**Gpi1 – Glucose-6-phosphate isomerase in Mus musculus**

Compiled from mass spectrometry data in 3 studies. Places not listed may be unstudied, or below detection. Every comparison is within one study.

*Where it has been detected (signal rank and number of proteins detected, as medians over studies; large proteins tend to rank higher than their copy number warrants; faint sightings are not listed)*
- Hepa 1-6 cells | rank 570 of 4500 (1 study)
- tendon | rank 700 of 2300 (1 study)
- thoracic aorta | rank 4700 of 7900 (1 study)